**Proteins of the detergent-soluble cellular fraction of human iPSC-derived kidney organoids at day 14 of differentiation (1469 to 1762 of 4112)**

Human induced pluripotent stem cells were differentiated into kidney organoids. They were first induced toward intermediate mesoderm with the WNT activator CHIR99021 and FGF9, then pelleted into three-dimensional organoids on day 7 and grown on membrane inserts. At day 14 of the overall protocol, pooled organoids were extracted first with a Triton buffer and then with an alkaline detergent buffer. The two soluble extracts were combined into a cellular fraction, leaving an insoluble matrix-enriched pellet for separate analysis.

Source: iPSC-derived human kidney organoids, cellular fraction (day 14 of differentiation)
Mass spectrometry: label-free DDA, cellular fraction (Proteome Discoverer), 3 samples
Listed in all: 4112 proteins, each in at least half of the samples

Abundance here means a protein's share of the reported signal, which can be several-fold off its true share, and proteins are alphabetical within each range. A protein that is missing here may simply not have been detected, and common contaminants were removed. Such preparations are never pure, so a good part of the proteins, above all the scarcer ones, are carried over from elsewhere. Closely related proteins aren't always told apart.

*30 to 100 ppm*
ABCD3 [B4DL07]; ABI2 [Q9NYB9]: known location: cytoplasm and nucleus; ACOT7 [O00154]: known location: cytoplasm and cytosol; ADPGK [Q9BRR6]: known location: secreted; ADSL [Q71UA4]; AEBP1 [Q8IUX7]: known location: secreted and cytoplasm; AK1 [P00568]: known location: cytoplasm; AKAP12 [Q02952]: known location: cytoplasm and cell cortex; AMT [P48728]: known location: mitochondrion; AP2A2 [O94973]: known location: cell membrane and membrane; AP2S1 [P53680]: known location: cell membrane and membrane; APOA1BP [B4DP80]; ARAF [B4DV85]; ARFIP1 [P53367]: known location: Golgi.
ARHGEF2 [V9GYM8]; ARID2 [Q68CP9]: known location: nucleus; ATP5IF1 [Q9UII2]: known location: mitochondrion; ATXN2L [Q8WWM7]: known location: membrane and cytoplasm; cDNA FLJ61383, highly similar to Serine/threonine-protein kinase 24 (B4DT57); BLVRA [P53004]: known location: cytoplasm and cytosol; BRD4 [O60885]: known location: nucleus and chromosome; CA14 [Q9ULX7]: known location: membrane; CBX1 [J3KS05]; CD2BP2 [O95400]: known location: cytoplasm and nucleus; CD59 [P13987]: known location: cell membrane and secreted; CD9 [G8JLH6]; CDC73 [Q6P1J9]: known location: nucleus; CDK5RAP3 [Q96JB5]: known location: endoplasmic reticulum and cytoplasm.
CELF2 [E9PC62]; CHID1 [B4DN31]; CLEC18B [Q6UXF7]: known location: secreted and endoplasmic reticulum; CMAS [Q8NFW8]: known location: nucleus; COL18A1 [D3DSM4]; COL4A1 [P02462]: known location: secreted and extracellular space; COPS3 [Q9UNS2]: known location: cytoplasm and nucleus; COPS5 [Q92905]: known location: cytoplasm and cytosol; CRK [P46108]: known location: cytoplasm and cell membrane; CRTAP [B3KX16]; CSK [B5BU52]; CSTF3 [Q12996]: known location: nucleus; CUL2 [Q13617]: known location: nucleus; DACH1 [Q9UI36]: known location: nucleus.
DAP3 [P51398]: known location: mitochondrion; DCAF7 [P61962]: known location: cytoplasm and nucleus; DCTD [P32321]; DDRGK1 [Q96HY6]: known location: endoplasmic reticulum; DIS3 [Q9Y2L1]: known location: cytoplasm and nucleus; DLG1 [A0A0C4DFT3]; DNAJB1 [Q6FI51]; DNAJC19 [Q96DA6]: known location: mitochondrion; DPP3 [G3V180]; DPYSL4 [O14531]: known location: cytoplasm; DYNLT1 [P63172]: known location: Golgi and cytoplasm; ECE1 [P42892]: known location: cell membrane; EEA1 [Q15075]: known location: cytoplasm and early endosome membrane; EFEMP2 [B2RCM5].
EIF2B1 [Q14232]: known location: cytoplasm and cytosol; EIF3J [O75822]: known location: cytoplasm; EIF3K [Q9UBQ5]: known location: nucleus and cytoplasm; ELOC [Q15369]: known location: nucleus; EMD [P50402]: known location: nucleus; EMILIN1 [Q9Y6C2]: known location: secreted and extracellular space; EPCAM [P16422]: known location: lateral cell membrane and cell junction; ERG28 [Q9UKR5]: known location: endoplasmic reticulum; ERLIN1 [O75477]: known location: endoplasmic reticulum; ERMP1 [Q7Z2K6]: known location: endoplasmic reticulum; ETHE1 [O95571]: known location: cytoplasm and nucleus; EXOSC4 [Q9NPD3]: known location: cytoplasm and nucleus; FAHD1 [Q6P587]: known location: mitochondrion and cytoplasm; FAHD2A [Q96GK7]: known location: mitochondrion.
FAM162A [F8W7Q4]; FAM3C [Q92520]: known location: secreted and cytoplasmic vesicle; FIP1L1 [Q6UN15]: known location: nucleus; FKBP5 [Q13451]: known location: cytoplasm and nucleus; FMR1 [W5ZQ92]; FNDC3A [Q9Y2H6]: known location: Golgi; GADD45GIP1 [Q7LAX7]; GCSH [A0A1W2PQV2]; GDPD1 [Q8N9F7]: known location: cytoplasm and membrane; GFM1 [E5KND7]; GIPC1 [O14908]: known location: cytoplasm and membrane; GLS [O94925]: known location: mitochondrion and cytoplasm; GMFB [P60983]; GNL3 [A0A024R2Z6].
GOLGB1 [Q14789]: known location: Golgi; GOLIM4 [O00461]: known location: Golgi and endosome membrane; GORASP2 [Q9H8Y8]: known location: Golgi and endoplasmic reticulum; GPR89B [B4DY51]; GPX8 [E7ETY7]; GRSF1 [B7Z3R7]; GSS [B7Z1C5]; GTF2F1 [P35269]: known location: nucleus; GTF3C5 [Q9Y5Q8]: known location: nucleus; GTPBP1 [A0A024R1S5]; HDHD5 [Q9BXW7]; HEBP1 [Q9NRV9]: known location: cytoplasm; HELLS [Q9NRZ9]: known location: nucleus; HMGCL [P35914]: known location: mitochondrion and peroxisome.
HMOX2 [Q6IBP2]; HRC [Q2M1I0]; HSD17B11 [Q8NBQ5]: known location: endoplasmic reticulum and lipid droplet; HSD17B7 [P56937]: known location: endoplasmic reticulum; HTATSF1 [O43719]: known location: nucleus and chromosome; IK [Q9UK43]; IKBIP [Q70UQ0]: known location: endoplasmic reticulum; IKBKAP [Q8N516]; IMPA1 [H0YBL1]; ITGA6 [P23229]: known location: cell membrane; KDM3B [A4FUT8]; KGD4 [P82909]: known location: mitochondrion; LAMA5 [O15230]: known location: secreted and extracellular space; LAS1L [Q9Y4W2]: known location: nucleus and nucleolus.
LIN28B [A0A1B0GVD3]; LPCAT1 [Q8NF37]: known location: endoplasmic reticulum and Golgi; LRBA [P50851]: known location: cell membrane and endoplasmic reticulum; LRPAP1 [B2R6S9]; LRRC40 [Q9H9A6]; LRRC57 [H3BSW0]; LRRC7 [Q96NW7]: known location: cytoplasm and postsynaptic density; LYPLA1 [O75608]: known location: cytoplasm and cell membrane; MACROH2A1 [O75367]: known location: nucleus and chromosome; MAP2K6 [P52564]: known location: nucleus and cytoplasm; MESD [Q14696]: known location: endoplasmic reticulum; MGST1 [P10620]: known location: endoplasmic reticulum and mitochondrion; MIA3 [Q5JRA6]: known location: endoplasmic reticulum; MLLT4 [A8MQ02].
MMAB [Q96EY8]: known location: mitochondrion; MME [B7ZKY6]; MRPL1 [Q9BYD6]: known location: mitochondrion; MRPL21 [Q7Z2W9]: known location: mitochondrion; MRPL23 [B2R9J4]; MRPL24 [Q96A35]: known location: mitochondrion; MRPL4 [Q9BYD3]: known location: mitochondrion; MRPL44 [Q9H9J2]: known location: mitochondrion; MRPL45 [A0A087X2D5]; MRPL47 [Q9HD33]: known location: mitochondrion; MRPL48 [Q96GC5]: known location: mitochondrion; MRPL9 [Q9BYD2]: known location: mitochondrion; MRPS16 [Q9Y3D3]: known location: mitochondrion; MRPS17 [I3L0E3].
MRPS18A [Q9NVS2]: known location: mitochondrion; MRPS2 [A0A024R8D4]; MRPS25 [P82663]: known location: mitochondrion; MRPS26 [Q9BYN8]: known location: mitochondrion; MRTO4 [Q9UKD2]: known location: nucleus and nucleolus; MSMO1 [Q15800]: known location: endoplasmic reticulum; MTCH1 [A4FVA6]; MTHFD1L [A0A087WVM4]; MTPAP [Q9NVV4]: known location: cytoplasm and mitochondrion; MTR [B7ZLW8]; MYEF2 [A0A0A0MR39]; MYG1 [Q9HB07]: known location: nucleus and nucleoplasm; NADK2 [Q4G0N4]: known location: mitochondrion; NAGA [P17050]: known location: lysosome.
NCOA5 [Q9HCD5]: known location: nucleus; NDC1 [Q9BTX1]: known location: nucleus and nuclear pore complex; NDUFA6 [P56556]: known location: mitochondrion; NDUFAF4 [Q9P032]: known location: mitochondrion and membrane; NDUFB3 [O43676]: known location: mitochondrion; NDUFB5 [O43674]: known location: mitochondrion; NDUFB6 [O95139]: known location: mitochondrion; NDUFS8 [O00217]: known location: mitochondrion; NDUFV2 [Q6IPW4]; NDUFV3 [Q96DP0]; NFXL1 [B1Q2B0]; NID2 [Q14112]: known location: secreted and extracellular space; NIF3L1 [Q9GZT8]: known location: cytoplasm and nucleus; NIPBL [Q6IEH8].
NOC2L [B3KNC3]; NOP2 [P46087]: known location: nucleus and nucleolus; NRM [Q8IXM6]: known location: nucleus; NTRK1 [U6FVB0]; NUCB1 [A8K7Q1]; NUCB2 [P80303]: known location: Golgi and membrane; NUDT16L1 [Q9BRJ7]: known location: nucleus; NUDT4 [Q9NZJ9]: known location: cytoplasm; NUP37 [Q8NFH4]: known location: chromosome and centromere; NUP50 [Q9UKX7]: known location: nucleus and nuclear pore complex; NUP88 [Q99567]: known location: nucleus and nuclear pore complex; OGA [O60502]: known location: nucleus and cytoplasm; OGT [O15294]: known location: nucleus and cytoplasm; OSBP [P22059]: known location: cytoplasm and cytosol.
OSBPL8 [Q5HYM3]; OSTC [Q9NRP0]: known location: endoplasmic reticulum and membrane; P3H3 [Q8IVL6]: known location: endoplasmic reticulum; P4HA1 [P13674]: known location: endoplasmic reticulum; PACSIN2 [A0A024R4X1]; PACSIN3 [D3DQR0]; PCYOX1L [Q8NBM8]: known location: secreted; PDHX [O00330]: known location: mitochondrion; PHPT1 [Q9NRX4]: known location: cytoplasm; PI4K2A [Q9BTU6]: known location: Golgi and membrane raft; PITRM1 [B4DH07]; PLGRKT [Q9HBL7]: known location: cell membrane; PNKP [Q96T60]: known location: nucleus and chromosome; PNN [A8K964].
POGZ [Q7Z3K3]: known location: nucleus and chromosome; POLDIP2 [Q9Y2S7]: known location: mitochondrion and nucleus; POLR2E [A0A087WVZ9]; PPA1 [Q15181]: known location: cytoplasm; PPP1R12A [O14974]: known location: cytoplasm and cytoskeleton; PPP1R7 [Q15435]: known location: nucleus; PPP3CA [Q08209]: known location: cytoplasm and cell membrane; PRAF2 [O60831]: known location: endosome membrane; PREP [P48147]: known location: cytoplasm; PRKAA1 [Q13131]: known location: cytoplasm and nucleus; PRKCI [P41743]: known location: cytoplasm and membrane; PRPSAP1 [Q14558]; PRRC2C [Q9Y520]: known location: cytoplasm and stress granule; PTPA [Q15257]: known location: cytoplasm and nucleus.
PTPN11 [Q06124]: known location: cytoplasm and nucleus; PTPN13 [Q12923]: known location: cytoplasm and cytoskeleton; PYGB [P11216]; RAB1B [Q9H0U4]: known location: cytoplasm and membrane; RAB21 [Q96GX3]; RAB3GAP1 [Q15042]: known location: cytoplasm and endoplasmic reticulum; RAD21 [O60216]: known location: nucleus and chromosome; RAP1GDS1 [P52306]: known location: cytoplasm and cytosol; RBFOX2 [O43251]: known location: nucleus and cytoplasm; RBM17 [Q96I25]: known location: nucleus; RBM22 [Q9NW64]: known location: nucleus and cytoplasm; RBM26 [Q5T8P6]; RDH10 [Q8IZV5]: known location: microsome membrane and endoplasmic reticulum; RDH14 [Q9HBH5].
RFC1 [P35251]: known location: nucleus; RNF2 [Q99496]: known location: nucleus and cytoplasm; RNMT [A8K946]; RRP9 [O43818]: known location: nucleus and nucleolus; S100A13 [Q99584]: known location: cytoplasm and secreted; Mitochondrial inner membrane protein OXA1L (S4R3Q9); SAP18 [O00422]: known location: nucleus and cytoplasm; SCAMP1 [A0A087WXB0]; SCRIB [A0A0G2JPP5]; SDF2 [Q99470]: known location: secreted; SEC23IP [B4DWG1]; SERPINB6 [P35237]: known location: cytoplasm; SGTA [O43765]: known location: cytoplasm and nucleus; SH3GLB2 [B7ZC38].
SH3PXD2B [A1X283]: known location: cytoplasm and cell projection; SIGMAR1 [Q99720]: known location: nucleus and cytoplasmic vesicle; SKIV2L [A0A1U9X8J2]; SLC25A12 [B3KMV8]; SLC44A1 [Q8WWI5]: known location: cell membrane and mitochondrion; SLTM [Q9NWH9]: known location: nucleus; SMPD4 [H7BXF4]; SMS [P52788]; SPON1 [Q9HCB6]: known location: secreted and extracellular space; SREK1 [B3KRJ9]; SRPR [Q6IAX9]; SRSF11 [Q5T760]; STAT1 [P42224]: known location: cytoplasm and nucleus; STAU1 [O95793]: known location: cytoplasm and rough endoplasmic reticulum.
STUB1 [Q9UNE7]: known location: cytoplasm and nucleus; SUMF2 [A0A0S2Z5Q3]; SYNJ2BP [P57105]: known location: mitochondrion; TACO1 [Q9BSH4]: known location: mitochondrion; TBL1XR1 [Q9BZK7]: known location: nucleus; TBL3 [Q12788]: known location: nucleus and nucleolus; TFCP2 [Q12800]: known location: nucleus; TFG [Q92734]: known location: endoplasmic reticulum; THOC1 [Q96FV9]: known location: nucleus and nucleoplasm; TMED4 [Q7Z7H5]: known location: endoplasmic reticulum; TMOD3 [Q5HYL6]; TMX3 [Q3B7X1]; TNC [A0A024R884]; TPD52L2 [O43399].
TRA2A [Q13595]: known location: nucleus; TRIM71 [Q2Q1W2]: known location: cytoplasm and p-body; TRNT1 [Q96Q11]: known location: mitochondrion and cytoplasm; TSFM [P43897]: known location: mitochondrion; TXLNA [P40222]; TXNDC12 [O95881]: known location: endoplasmic reticulum; UBA6 [A0AVT1]; UBE2K [P61086]: known location: cytoplasm; UBE2M [P61081]; UBE2O [Q9C0C9]: known location: cytoplasm and nucleus; UBE2V2 [Q15819]; UBXN4 [B4E240]; UQCR10 [Q9UDW1]: known location: mitochondrion; USP10 [Q14694]: known location: cytoplasm and nucleus.
VASP [A0A0S2Z4N8]; VBP1 [Q6FH24]; VPS26A [O75436]: known location: cytoplasm and endosome membrane; VPS4B [O75351]: known location: late endosome membrane; WDHD1 [O75717]: known location: nucleus and nucleoplasm; WDR77 [Q9BQA1]: known location: nucleus and cytoplasm; WNT5A [Q6DK41]; XPNPEP1 [Q9NQW7]: known location: cytoplasm and cytosol; XPO5 [A8K5Y7]; YTHDF2 [B5BU99]; ZC3H11A [E9PQ61]; ZNF22 [P17026]: known location: nucleus; ZRANB2 [O95218]: known location: nucleus; ZW10 [O43264]: known location: cytoplasm and endoplasmic reticulum.